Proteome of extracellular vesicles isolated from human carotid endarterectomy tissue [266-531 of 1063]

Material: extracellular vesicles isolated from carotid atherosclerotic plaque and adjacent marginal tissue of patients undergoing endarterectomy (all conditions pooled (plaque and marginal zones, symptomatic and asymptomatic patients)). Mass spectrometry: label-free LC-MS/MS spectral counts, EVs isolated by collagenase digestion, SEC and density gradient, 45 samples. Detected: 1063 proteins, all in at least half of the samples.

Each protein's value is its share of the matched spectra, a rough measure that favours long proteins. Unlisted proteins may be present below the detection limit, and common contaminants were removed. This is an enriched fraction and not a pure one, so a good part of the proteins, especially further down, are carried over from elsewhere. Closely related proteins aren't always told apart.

symbol	accession	share (%)	detected_in	usual_location
PPIA	P62937	0.09	45/45	cytoplasm and secreted
ARPC2	O15144	0.09	45/45	cytoplasm and cytoskeleton
MMP12	P39900	0.09	40/45	secreted and extracellular space
GLIPR2	Q9H4G4	0.089	45/45	Golgi
ENDOD1	O94919	0.089	43/45	secreted
LAMB1	P07942	0.089	43/45	secreted and extracellular space
GNA11	P29992	0.088	45/45	cell membrane and cytoplasm
RAB10	P61026	0.088	45/45	cytoplasmic vesicle membrane and Golgi
SLC2A1	P11166	0.088	44/45	cell membrane and melanosome
MAOB	P27338	0.087	39/45	mitochondrion
RAB14	P61106	0.087	45/45	recycling endosome and early endosome membrane
APOC1	P02654	0.087	45/45	secreted
ERLIN2	O94905	0.086	37/45	endoplasmic reticulum
SERPINF1	P36955	0.086	43/45	secreted and melanosome
HRG	P04196	0.085	42/45	secreted
IGLC2	P0DOY2	0.085	45/45	secreted and cell membrane
OGN	P20774	0.085	44/45	secreted and extracellular space
BCAP31	P51572	0.085	43/45	endoplasmic reticulum
ERGIC1	Q969X5	0.084	42/45	endoplasmic reticulum and Golgi
RFTN1	Q14699	0.084	44/45	cell membrane and cytoplasm
NUCB2	P80303	0.083	41/45	Golgi and membrane
SLC25A4	P12235	0.083	44/45	mitochondrion and membrane
SUSD2	Q9UGT4	0.082	44/45	cell membrane
MARCKS	P29966	0.082	45/45	cell membrane and cytoplasm
ADIPOQ	Q15848	0.082	44/45	secreted
NCSTN	Q92542	0.082	45/45	membrane and cytoplasmic vesicle membrane
CFB	P00751	0.081	45/45	secreted and cell surface
HEXB	P07686	0.081	42/45	lysosome and cytoplasmic vesicle
H2BC5	P58876	0.08	44/45	nucleus and chromosome
SNAP23	O00161	0.08	43/45	cell membrane and synapse
ASPN	Q9BXN1	0.079	43/45	secreted and extracellular space
ANO6	Q4KMQ2	0.079	43/45	cell membrane
LMAN1	P49257	0.078	42/45	endoplasmic reticulum and Golgi
AEBP1	Q8IUX7	0.078	45/45	secreted and cytoplasm
TMED9	Q9BVK6	0.078	44/45	endoplasmic reticulum and Golgi
TMED2	Q15363	0.077	44/45	cytoplasmic vesicle membrane and cytoplasmic vesicle
CPB2	Q96IY4	0.076	44/45	secreted
LDHB	P07195	0.076	45/45	cytoplasm and mitochondrion
FTL	P02792	0.076	45/45	cytoplasmic vesicle and autophagosome
CPNE3	O75131	0.075	41/45	nucleus and cytoplasm
PROS1	P07225	0.075	45/45	secreted
C1QC	P02747	0.075	45/45	secreted and cell surface
PSAP	P07602	0.075	45/45	lysosome and secreted
SQOR	Q9Y6N5	0.075	43/45	mitochondrion
CAPZA2	P47755	0.075	44/45	
H3-3A	P84243	0.075	45/45	nucleus and chromosome
FERMT3	Q86UX7	0.074	36/45	cell projection and podosome
CD14	P08571	0.074	42/45	cell membrane and secreted
ENG	P17813	0.074	45/45	cell membrane
VDAC1	P21796	0.073	44/45	mitochondrion and cell membrane
S100A9	P06702	0.073	42/45	secreted and cytoplasm
VDAC2	P45880	0.073	44/45	mitochondrion and membrane
C8B	P07358	0.073	45/45	secreted and target cell membrane
ATP1B1	P05026	0.073	44/45	cell membrane and apical cell membrane
VAT1	Q99536	0.072	45/45	cytoplasm and mitochondrion
PEBP1	P30086	0.072	43/45	cytoplasm
GGT5	P36269	0.071	43/45	membrane
VPS35	Q96QK1	0.071	43/45	cytoplasm and membrane
S100A4	P26447	0.071	45/45	secreted and nucleus
CD47	Q08722	0.071	45/45	cell membrane
CHMP4B	Q9H444	0.071	44/45	cytoplasm and cytosol
UBA1	P22314	0.07	42/45	cytoplasm and mitochondrion
FBN1	P35555	0.07	45/45	secreted and extracellular space
ATP6V0D1	P61421	0.07	43/45	membrane and lysosome
SERPING1	P05155	0.069	45/45	secreted
DDOST	P39656	0.069	40/45	endoplasmic reticulum
HADHB	P55084	0.069	43/45	mitochondrion and endoplasmic reticulum
ASAH1	Q13510	0.069	45/45	lysosome and secreted
PARVA	Q9NVD7	0.069	43/45	cell junction and focal adhesion
SFXN3	Q9BWM7	0.069	33/45	mitochondrion
AQP1	P29972	0.069	44/45	cell membrane
ATP6V0A1	Q93050	0.068	42/45	cytoplasmic vesicle and clathrin-coated vesicle membrane
ECE1	P42892	0.068	39/45	cell membrane
EHD4	Q9H223	0.068	41/45	early endosome membrane and recycling endosome membrane
ACTR2	P61160	0.068	43/45	cytoplasm and cytoskeleton
ITGA2	P17301	0.068	42/45	membrane
THY1	P04216	0.068	45/45	cell membrane
CAPZA1	P52907	0.068	43/45	cytoplasm and cytoskeleton
CYFIP1	Q7L576	0.067	40/45	cytoplasm and perinuclear region
COL18A1	P39060	0.067	43/45	secreted and extracellular space
PI4K2A	Q9BTU6	0.067	37/45	Golgi and membrane raft
PHB1	P35232	0.067	33/45	mitochondrion and nucleus
RAP2B	P61225	0.067	44/45	recycling endosome membrane
SLC14A1	Q13336	0.066	44/45	cell membrane and basolateral cell membrane
TTR	P02766	0.066	45/45	secreted and cytoplasm
YWHAG	P61981	0.066	43/45	cytoplasm and cytosol
CRYAB	P02511	0.065	45/45	cytoplasm and nucleus
CPNE1	Q99829	0.065	42/45	nucleus and cytoplasm
EFEMP1	Q12805	0.065	45/45	secreted and extracellular space
CBR1	P16152	0.065	41/45	cytoplasm
RTN4	Q9NQC3	0.065	45/45	endoplasmic reticulum and cell membrane
SOD1	P00441	0.065	45/45	cytoplasm and nucleus
ANTXR1	Q9H6X2	0.064	42/45	cell membrane and cell projection
HBD	P02042	0.064	44/45	
TGOLN2	O43493	0.064	41/45	cell membrane and Golgi
ATL3	Q6DD88	0.064	43/45	endoplasmic reticulum
PRDX6	P30041	0.064	45/45	cytoplasm and lysosome
KNG1	P01042	0.063	44/45	secreted and extracellular space
ENTPD1	P49961	0.063	45/45	membrane and caveola
CLIC1	O00299	0.062	44/45	nucleus and cytoplasm
SEPTIN2	Q15019	0.062	44/45	cytoplasm and cytoskeleton
RAB2A	P61019	0.062	44/45	endoplasmic reticulum and melanosome
APOC3	P02656	0.061	44/45	secreted
GC	P02774	0.061	43/45	secreted
GNG12	Q9UBI6	0.061	45/45	cell membrane
LGALS3	P17931	0.061	45/45	cytoplasm and nucleus
RAP1B	P61224	0.061	44/45	cell membrane and cytoplasm
GNA13	Q14344	0.06	39/45	cell membrane and melanosome
PRDX4	Q13162	0.06	45/45	cytoplasm and endoplasmic reticulum
GSTO1	P78417	0.06	45/45	cytoplasm and cytosol
EPB42	P16452	0.06	41/45	cell membrane and cytoplasm
ARHGDIB	P52566	0.059	45/45	cytoplasm and cytosol
BSG	P35613	0.059	45/45	melanosome and cell membrane
SOD2	P04179	0.059	45/45	mitochondrion
ADH5	P11766	0.059	45/45	cytoplasm
HLA-DQB1	P01920	0.058	42/45	cell membrane and endoplasmic reticulum
HSD17B12	Q53GQ0	0.058	39/45	endoplasmic reticulum
MPO	P05164	0.058	30/45	lysosome
COX4I1	P13073	0.057	45/45	mitochondrion
YWHAH	Q04917	0.057	43/45	
PGAM1	P18669	0.057	44/45	
CD63	P08962	0.057	45/45	cell membrane and lysosome
THBS1	P07996	0.057	34/45	secreted and cell surface
SORT1	Q99523	0.057	39/45	Golgi and endosome membrane
NAPA	P54920	0.056	42/45	cell membrane
PRDX2	P32119	0.056	45/45	cytoplasm
CD36	P16671	0.055	45/45	cell membrane and membrane raft
CHST14	Q8NCH0	0.055	42/45	Golgi
MMP14	P50281	0.055	40/45	cell membrane and melanosome
CALD1	Q05682	0.055	38/45	cytoplasm and cytoskeleton
RAB8A	P61006	0.055	45/45	cell membrane and Golgi
IST1	P53990	0.055	44/45	cytoplasmic vesicle and cytoplasm
CAPZB	P47756	0.055	43/45	cytoplasm and cytoskeleton
GALNT2	Q10471	0.055	34/45	Golgi and secreted
PDCD6	O75340	0.055	42/45	endoplasmic reticulum and cytoplasmic vesicle
THBS2	P35442	0.054	40/45	
FBLN2	P98095	0.054	43/45	secreted and extracellular space
ANO1	Q5XXA6	0.054	32/45	apical cell membrane and presynapse
S100A10	P60903	0.054	44/45	
SLC25A3	Q00325	0.054	40/45	mitochondrion
CAPNS1	P04632	0.054	45/45	cytoplasm and cell membrane
PLXDC2	Q6UX71	0.054	45/45	membrane
RPL6	Q02878	0.054	43/45	cytoplasm and cytosol
IGFBP7	Q16270	0.054	45/45	secreted
SERPINA4	P29622	0.054	40/45	secreted
GJA1	P17302	0.054	42/45	cell membrane and cell junction
CDH2	P19022	0.053	31/45	cell membrane and sarcolemma
PARK7	Q99497	0.053	44/45	cell membrane and cytoplasm
SEPTIN7	Q16181	0.053	44/45	cytoplasm and chromosome
MT-CO2	P00403	0.053	40/45	mitochondrion
QSOX1	O00391	0.053	43/45	Golgi and secreted
RHOA	P61586	0.053	44/45	cell membrane and cytoplasm
CTNNB1	P35222	0.053	39/45	cytoplasm and nucleus
CD34	P28906	0.052	44/45	membrane
SYPL1	Q16563	0.052	44/45	cytoplasmic vesicle membrane and melanosome
ICAM1	P05362	0.052	45/45	membrane
TMED4	Q7Z7H5	0.052	42/45	endoplasmic reticulum
LPA	P08519	0.052	36/45	
GNAI3	P08754	0.052	41/45	cytoplasm and cell membrane
TXNDC5	Q8NBS9	0.051	37/45	endoplasmic reticulum
UGGT1	Q9NYU2	0.051	32/45	endoplasmic reticulum
SLC44A2	Q8IWA5	0.051	44/45	cell membrane and mitochondrion
COL12A1	Q99715	0.051	33/45	secreted and extracellular space
LAMA4	Q16363	0.051	34/45	secreted and extracellular space
ERP29	P30040	0.051	39/45	endoplasmic reticulum and melanosome
MDH1	P40925	0.05	45/45	cytoplasm and cytosol
YWHAQ	P27348	0.05	45/45	cytoplasm
CD74	P04233	0.05	45/45	cell membrane and endoplasmic reticulum
F9	P00740	0.05	45/45	secreted
CPM	P14384	0.05	36/45	cell membrane
EHD1	Q9H4M9	0.05	38/45	recycling endosome membrane and early endosome membrane
CAV2	P51636	0.05	43/45	nucleus and cytoplasm
NCKAP1	Q9Y2A7	0.049	36/45	cell membrane and cell projection
RHOG	P84095	0.049	44/45	cell membrane
CAT	P04040	0.049	42/45	peroxisome
CDC42	P60953	0.049	45/45	cell membrane and cytoplasm
MRC2	Q9UBG0	0.049	41/45	membrane
CYB5B	O43169	0.049	35/45	mitochondrion
UTRN	P46939	0.049	33/45	postsynaptic cell membrane and cytoplasm
SGCB	Q16585	0.049	33/45	cell membrane and sarcolemma
ZMPSTE24	O75844	0.049	33/45	endoplasmic reticulum and nucleus
STX4	Q12846	0.048	39/45	cell membrane and cell projection
LBP	P18428	0.048	45/45	secreted and cytoplasmic granule membrane
CNP	P09543	0.048	40/45	membrane and melanosome
EPB41L2	O43491	0.048	40/45	cytoplasm and cytoskeleton
PSMA7	O14818	0.048	41/45	cytoplasm and nucleus
AHSG	P02765	0.047	45/45	secreted
RP2	O75695	0.047	44/45	cell membrane and cell projection
RAB31	Q13636	0.047	42/45	Golgi and early endosome
FBLN1	P23142	0.047	44/45	secreted and extracellular space
RAC1	P63000	0.047	45/45	cell membrane and melanosome
HAPLN3	Q96S86	0.047	38/45	secreted and extracellular space
CAPG	P40121	0.047	41/45	nucleus and cytoplasm
DDAH2	O95865	0.046	41/45	cytoplasm and mitochondrion
GLUD1	P00367	0.046	43/45	mitochondrion and endoplasmic reticulum
BST1	Q10588	0.046	45/45	cell membrane
MFAP4	P55083	0.046	45/45	secreted and extracellular space
KLKB1	P03952	0.046	31/45	secreted
ACP2	P11117	0.046	40/45	lysosome
PLOD1	Q02809	0.046	38/45	rough endoplasmic reticulum membrane
CAND1	Q86VP6	0.046	37/45	cytoplasm and nucleus
RAB5B	P61020	0.045	39/45	cell membrane and early endosome membrane
S100A6	P06703	0.045	43/45	nucleus and cytoplasm
CAVIN3	Q969G5	0.045	36/45	cytoplasm and membrane
MRC1	P22897	0.045	32/45	endosome membrane and cell membrane
MYL12A	P19105	0.045	45/45	
ORM2	P19652	0.044	43/45	secreted
SOD3	P08294	0.044	45/45	secreted and extracellular space
CTNNA1	P35221	0.044	36/45	cytoplasm and cytoskeleton
CES1	P23141	0.044	29/45	endoplasmic reticulum and cytoplasm
PSMA6	P60900	0.044	43/45	cytoplasm and nucleus
PPP2R1A	P30153	0.044	37/45	cytoplasm and nucleus
SDC2	P34741	0.044	41/45	membrane
S100A8	P05109	0.044	37/45	secreted and cytoplasm
PDIA6	Q15084	0.044	34/45	endoplasmic reticulum and cell membrane
DSTN	P60981	0.044	45/45	
ART4	Q93070	0.044	39/45	cell membrane
SERPIND1	P05546	0.043	36/45	
GAS6	Q14393	0.043	40/45	secreted
DHRS7	Q9Y394	0.043	42/45	endoplasmic reticulum
LYZ	P61626	0.043	44/45	secreted
EIF4A2	Q14240	0.043	43/45	
ESD	P10768	0.043	40/45	cytoplasm and cytoplasmic vesicle
CAPN2	P17655	0.043	41/45	cytoplasm and cell membrane
TNS1	Q9HBL0	0.043	37/45	cell surface and cell junction
DMD	P11532	0.043	27/45	cell membrane and sarcolemma
COL1A1	P02452	0.043	44/45	secreted and extracellular space
TYMP	P19971	0.042	33/45	
ARPC4	P59998	0.042	45/45	cytoplasm and cytoskeleton
ITGA4	P13612	0.042	34/45	membrane
CSTB	P04080	0.042	45/45	cytoplasm and nucleus
ARHGDIA	P52565	0.042	41/45	cytoplasm
CTSZ	Q9UBR2	0.042	44/45	lysosome
MAPK1	P28482	0.042	40/45	cytoplasm and cytoskeleton
TPM1	P09493	0.042	44/45	cytoplasm and cytoskeleton
APOM	O95445	0.041	41/45	secreted
SSR4	P51571	0.041	40/45	endoplasmic reticulum
FCGR2A	P12318	0.041	45/45	cell membrane
INPP5A	Q14642	0.041	32/45	cell membrane and cell projection
IFITM3	Q01628	0.041	44/45	cell membrane and late endosome membrane
SYNGR2	O43760	0.041	45/45	cytoplasmic vesicle membrane and cytoplasmic vesicle
IGFALS	P35858	0.041	30/45	secreted and extracellular space
STEAP4	Q687X5	0.041	39/45	cell membrane and Golgi
PSMA2	P25787	0.04	41/45	cytoplasm and nucleus
RTN3	O95197	0.04	44/45	endoplasmic reticulum and Golgi
CD163	Q86VB7	0.04	41/45	secreted and cell membrane
HPR	P00739	0.04	36/45	secreted
HSPB6	O14558	0.04	38/45	cytoplasm and nucleus
NME2	P22392	0.04	41/45	cytoplasm and cell projection
TCIRG1	Q13488	0.04	38/45	membrane
NCEH1	Q6PIU2	0.04	34/45	cell membrane and microsome
ATP5PD	O75947	0.039	36/45	mitochondrion
BST2	Q10589	0.039	44/45	Golgi and cell membrane
APOA2	P02652	0.039	45/45	secreted
ARPC1B	O15143	0.039	43/45	cytoplasm and cytoskeleton
PSMA3	P25788	0.039	43/45	cytoplasm and nucleus
RAB6A	P20340	0.039	45/45	Golgi and cytoplasmic vesicle
NPTN	Q9Y639	0.039	45/45	cell membrane and postsynaptic density
ITGA6	P23229	0.039	34/45	cell membrane
ALDH3A2	P51648	0.039	33/45	microsome membrane and endoplasmic reticulum
LAP3	P28838	0.039	42/45	cytoplasm
TALDO1	P37837	0.039	40/45	nucleus and cytoplasm
ST13	P50502	0.039	43/45	cytoplasm
ATP5PB	P24539	0.039	39/45	mitochondrion
COL8A1	P27658	0.038	44/45	secreted and extracellular space
FHL1	Q13642	0.038	44/45	cytoplasm and nucleus